## sucC, Succinate--CoA ligase [ADP-forming] subunit beta, Bacteroides thetaiotaomicron

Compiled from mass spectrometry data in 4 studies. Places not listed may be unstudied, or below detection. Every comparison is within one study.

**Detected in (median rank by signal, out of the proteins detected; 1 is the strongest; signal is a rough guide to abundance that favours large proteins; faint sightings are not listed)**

  cultured cells (Bacteroides thetaiotaomicron with Agathobacter rectalis) [#960 of 2000 (1 study)]
  cultured cells [#1100 of 1900 (4 studies, 910 to 1400)]

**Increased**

  egg-white protein vs glucose as sole carbon source — Bacteroides thetaiotaomicron VPI-5482 cultures in minimal medium — 3.1x (n=3)
  mucin vs glucose as sole carbon source — Bacteroides thetaiotaomicron VPI-5482 cultures in minimal medium — 3.3x (n=3)
  soy protein vs glucose as sole carbon source — Bacteroides thetaiotaomicron VPI-5482 cultures in minimal medium — 2.8x (n=3)
  BT1221 (G6PDH) deletion vs wild type — whole cells of Bacteroides thetaiotaomicron VPI-5482 — 3.3x (n=6)
  rokA (glucokinase) deletion vs wild type — whole cells of Bacteroides thetaiotaomicron VPI-5482 — 7.6x (n=5)
  rokA deletion in ppGpp0 background vs ppGpp0 alone — whole cells of Bacteroides thetaiotaomicron VPI-5482 — 4.8x (n=6)

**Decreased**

  ppGpp0 in rokA deletion vs rokA deletion alone — whole cells of Bacteroides thetaiotaomicron VPI-5482 — 1.8x (n=5)